Apba3 (Amyloid-beta A4 precursor protein-binding family A member 3), Mus musculus

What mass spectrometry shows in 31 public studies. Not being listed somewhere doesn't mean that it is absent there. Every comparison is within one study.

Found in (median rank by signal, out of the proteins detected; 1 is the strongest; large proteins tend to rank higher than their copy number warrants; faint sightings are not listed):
- mIMCD3 cells: rank 3000 of 5400 (1 study)
- calvarial osteoblasts: rank 3200 of 4800 (1 study)
- C2C12 cells: rank 4100 of 7200 (1 study)
- spinal cord macrophages: rank 4600 of 8400 (1 study)
- podocytes: rank 4400 of 7400 (1 study)
- kidney tubules: rank 4100 of 6600 (1 study)
- Hepa 1-6 cells: rank 4600 of 7800 (1 study)
- liver: rank 4600 of 7400 (5 studies, 3900 to 5100)
- glomeruli: rank 5400 of 9700 (1 study)
- embryonic fibroblasts: rank 5200 of 8300 (4 studies, 2800 to 5400)
- hepatoma cells: rank 5900 of 8600 (1 study)
- kidney glomerulus: rank 6000 of 8800 (1 study)
- subcutaneous adipose tissue: rank 6000 of 8700 (1 study)

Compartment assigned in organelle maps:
- cytoplasm: liver

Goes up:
- splenic CD23+ B cells from mice, purified and stimulated in vitro | TLR9 ligand added vs none, in wild-type B cells stimulated with anti-IgM and anti-CD40 | 1.6-fold (n=4)
- splenic CD23+ B cells from mice, purified and stimulated in vitro | TLR9 ligand added vs none, in Rock1 knockout B cells stimulated with anti-IgM and anti-CD40 | 1.5-fold (n=4)
- brown adipose tissue of adult male C57BL/6J mice | diet-induced obesity (high-fat diet) vs normal chow control | 2.2-fold (n=6)
- mouse EPP2 pancreatic cancer cells with doxycycline-induced Cas9 | Ctu1 knockout vs control, both with 50 nM rapamycin | 1.7-fold (n=5)
- mouse EPP2 pancreatic cancer cells with doxycycline-induced Cas9 | Elp3 knockout vs control, both with 50 nM rapamycin | 1.9-fold (n=5)
- immortalized adult-derived mouse microglial (IMG) cells | LPS (24 h) vs untreated, in wild type cells | 1.6-fold (n=3)
- cytoplasmic fraction of livers from 3-month-old C57BL/6 mice | hepatocyte-specific Atg7 knockout vs control | 2.7-fold
- pancreas of mice | cerulein-induced acute pancreatitis vs sham | 1.5-fold (n=6)
- quadriceps muscle of young mice | voluntary wheel running vs sedentary, female mice at ZT16 | 8.4-fold (n=3)

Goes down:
- brain of C57BL/6J mice | 4 weeks vs 1 week of age | quantified only in 1 week (n=9)
- EpCAM+ colonic epithelial cells sorted from distal colon of C57BL/6 mice | wild-type C. rodentium-attached cells (6 dpi) vs uninfected | 1.9-fold (n=3)
- EpCAM+ colonic epithelial cells sorted from distal colon of C57BL/6 mice | CRM12 C. rodentium-attached cells (6 dpi) vs uninfected | 2.2-fold (n=3)
- sciatic nerve of 4-week-old female mice | spared nerve injury vs sham surgery, 14 days after | 1.8-fold (n=5)

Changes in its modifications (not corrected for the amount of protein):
- T546 phosphorylation (O88888): quiescent primary lung fibroblasts from mice, grown to confluence in culture | 32 °C vs 37 °C, both in 350 mOsm/l medium | 2.2-fold lower (n=2)